**PE family immunomodulator PE15 (PE15) in Mycobacterium tuberculosis [P9WIH1]**

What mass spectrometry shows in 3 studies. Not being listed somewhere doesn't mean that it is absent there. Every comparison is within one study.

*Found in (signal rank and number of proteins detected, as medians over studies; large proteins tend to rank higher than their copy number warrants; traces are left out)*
* cultured cells	no. 1500 of 2500 (1 study)

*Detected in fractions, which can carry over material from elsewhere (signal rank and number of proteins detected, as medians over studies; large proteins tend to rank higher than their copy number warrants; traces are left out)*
* cultured cells, culture medium	no. 52 of 730 (1 study)

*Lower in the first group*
* cell lysate of Mycobacterium tuberculosis clinical isolate S169 cultures; acid stress pH 4.5 vs pH 6.5: 4.6-fold (n=3)
* culture filtrate of Mycobacterium tuberculosis clinical isolate S169 cultures; acid stress pH 4.5 vs pH 6.5: 3.3-fold (n=3)